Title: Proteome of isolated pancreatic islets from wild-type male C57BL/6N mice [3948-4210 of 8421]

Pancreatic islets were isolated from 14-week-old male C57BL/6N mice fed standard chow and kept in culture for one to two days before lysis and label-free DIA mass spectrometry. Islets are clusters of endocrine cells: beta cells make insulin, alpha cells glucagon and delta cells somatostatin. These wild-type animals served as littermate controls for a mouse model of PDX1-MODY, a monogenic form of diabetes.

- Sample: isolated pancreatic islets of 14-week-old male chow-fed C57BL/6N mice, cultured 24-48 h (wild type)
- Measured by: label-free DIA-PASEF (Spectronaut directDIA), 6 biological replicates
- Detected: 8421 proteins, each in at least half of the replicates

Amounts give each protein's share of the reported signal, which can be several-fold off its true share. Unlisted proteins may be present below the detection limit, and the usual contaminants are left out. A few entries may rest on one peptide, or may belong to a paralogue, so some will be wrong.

gene	share (ppm)	seen_in
Znfx1	30	6/6
Pals1	30	6/6
Rbm43	30	6/6
Sumf1	30	6/6
Gnpnat1	30	6/6
Cuedc2	30	6/6
Nfasc	30	6/6
Slc35d3	30	6/6
Sorcs2	30	6/6
Nub1	30	6/6
Trappc3	30	6/6
Nfyc	30	6/6
Trappc6b	30	6/6
Man2a2	30	6/6
Rpa3	30	6/6
Ptk2b	30	6/6
Man1a2	30	6/6
Rbmxl1	30	6/6
Pex1	30	6/6
Smim15	30	6/6
Cmtr1	30	6/6
Fry	30	6/6
Cybc1	30	6/6
Lrrc9	30	6/6
Rundc3a	30	6/6
Q3TQI7	30	6/6
Fam210b	30	6/6
Exosc6	30	6/6
Wdr13	30	6/6
Asah2	30	6/6
Epb41l1	30	6/6
Nmnat3	30	6/6
Pyroxd2	30	6/6
Rmc1	30	6/6
Dnajc21	30	6/6
Limd2	30	6/6
Vps53	30	6/6
Zswim5	30	4/6
Cfap20	30	6/6
Neo1	30	6/6
IntS13	30	6/6
Lgals1	30	6/6
Zbtb8os	30	6/6
Trmt1l	30	6/6
Aldh16a1	30	6/6
Chmp6	30	6/6
Ptk2	30	6/6
Ovca2	30	6/6
Agap1	30	6/6
Pnpla8	30	6/6
Dcaf8	30	6/6
Grpel2	30	6/6
Chka	30	6/6
Znrd2	30	6/6
Eif2d	30	6/6
Pde8a	30	6/6
Dysf	30	6/6
Wdr90	30	6/6
Birc2	30	6/6
Napepld	30	6/6
Zfp292	30	6/6
Grk2	30	6/6
Plgrkt	30	6/6
Bcar1	30	6/6
Gtf2b	30	6/6
Stx17	29	6/6
Elmod2	29	6/6
Laptm4a	29	6/6
Gigyf1	29	6/6
Camk2g	29	6/6
Acap2	29	6/6
Antkmt	29	6/6
Pgm2l1	29	6/6
Gck	29	6/6
Dusp28	29	6/6
Rttn	29	6/6
Amacr	29	6/6
Ttc33	29	6/6
Prss23	29	6/6
Slc12a7	29	6/6
Cbl	29	6/6
Sdhaf2	29	6/6
Rcan3	29	6/6
Map3k2	29	6/6
Plcl2	29	6/6
Wipi1	29	6/6
Tdrd3	29	6/6
Naca	29	6/6
Ncbp3	29	6/6
Kcnj11	29	6/6
Cox7a1	29	6/6
Engase	29	6/6
Timmdc1	29	6/6
Clp1	29	6/6
Tmem9b	29	6/6
Lmbrd2	29	6/6
Reep3	29	6/6
Tmem68	29	6/6
Tubgcp2	29	6/6
Rundc1	29	6/6
Igfbp6	29	6/6
Dffa	29	6/6
Tor4a	29	6/6
Htatip2	29	6/6
Kif1c	29	6/6
Marchf6	29	6/6
Atxn7l3b	29	6/6
Ralgapa1	29	6/6
Cavin2	29	6/6
Akr1b7	29	6/6
Rp1	29	3/6
Mrps10	29	6/6
Xpo4	29	6/6
Gprin3	29	6/6
Mtcl3	29	6/6
Golt1b	29	6/6
Ext2	29	6/6
Ttc9	29	6/6
Cpt1a	29	6/6
Usp16	29	6/6
Pls1	29	6/6
Npy	29	6/6
Nherf2	29	6/6
Aldh1l1	29	6/6
Ddx47	29	6/6
Utp20	29	6/6
Ints6	29	6/6
Ireb2	29	6/6
Rictor	29	6/6
Rigi	29	6/6
Epn1	29	6/6
Crbn	28	6/6
Cep78	28	6/6
Crot	28	6/6
Ppil4	28	6/6
Aplp1	28	6/6
Wapl	28	6/6
Phkb	28	6/6
Taok2	28	6/6
Slirp	28	6/6
Cdk12	28	6/6
Serinc1	28	6/6
Ntaq1	28	6/6
Znf516	28	6/6
Gamt	28	6/6
Limch1	28	6/6
Mettl9	28	6/6
Nt5m	28	6/6
Ythdf1	28	6/6
Micos10	28	6/6
Ptcd2	28	6/6
Usp8	28	6/6
Washc3	28	6/6
Msh6	28	6/6
Rab9a	28	6/6
Cox15	28	6/6
Inpp5b	28	6/6
Pbrm1	28	6/6
Tnrc6b	28	6/6
Rsrc2	28	6/6
Znf22	28	6/6
Szrd1	28	6/6
Naprt	28	6/6
Cmip	28	6/6
Dmxl1	28	6/6
Ebpl	28	6/6
Cnot2	28	6/6
Ccdc59	28	5/6
Mrps7	28	6/6
Ube2a	28	6/6
Prlr	28	6/6
Ca8	28	6/6
Cnp	28	6/6
Myo1d	28	6/6
Rbms3/Rbms1	28	6/6
Rrs1	28	6/6
Carmil2	28	6/6
Lrp1	28	6/6
Igbp1	28	6/6
Rad50	28	6/6
Exosc7	28	6/6
Cebpzos	28	6/6
Tax1bp3	28	6/6
Focad	28	6/6
Vwa3a	28	5/6
Agps	28	6/6
Znf330	28	6/6
Alg1	28	6/6
Cldn3	28	6/6
Adgrg1	28	6/6
Tst	28	6/6
Thumpd3	28	6/6
Pigu	28	6/6
Wdr41	28	6/6
Rnd2	28	6/6
Echdc2	28	6/6
Btf3	28	6/6
Nol6	28	6/6
Vps9d1	28	6/6
Plpp3	28	6/6
Cops9	28	6/6
Gorab	28	6/6
Bzw2	28	6/6
mt-Nd2	28	6/6
Bod1	28	6/6
Ppig	28	6/6
Bace1	28	6/6
Ces2e	28	6/6
Shroom2	28	6/6
Dera	28	6/6
Rbck1	28	6/6
Ndc1	28	6/6
Chordc1	28	6/6
Utp18	28	6/6
Capn5	28	6/6
Tmem106b	28	6/6
Zdhhc13	28	6/6
Tpd52l1	28	6/6
Tnfaip8l1	28	4/6
Adck5	28	6/6
Tubgcp3	28	6/6
Smad4	28	6/6
Wdr91	28	6/6
Rin3	28	6/6
Zswim8	28	6/6
Dock9	28	6/6
Wdr48	28	6/6
Cep76	28	4/6
Armc8	28	6/6
Hax1	28	6/6
Cchcr1	28	6/6
Ints8	28	6/6
Trappc12	28	6/6
Hsd17b13	27	6/6
Vps13a	27	6/6
Ncoa7	27	6/6
Tiparp	27	4/6
Camkmt	27	6/6
Znf583	27	4/6
Alkbh6	27	6/6
Kat7	27	6/6
Wdr45	27	6/6
Parn	27	6/6
Tmem126b	27	5/6
Cat	27	6/6
Erlin1	27	6/6
Arhgap5	27	6/6
Znf148	27	6/6
Vps28	27	6/6
Ifitm2	27	6/6
Sdc4	27	6/6
Polr1c	27	6/6
Mcu	27	6/6
Bnip3	27	6/6
Cutc	27	6/6
Cdc26	27	6/6
Mrps5	27	6/6
Ppil3	27	6/6
Dbr1	27	6/6
Exosc10	27	6/6
B4galt3	27	6/6
Arhgef17	27	6/6
Dtymk	27	6/6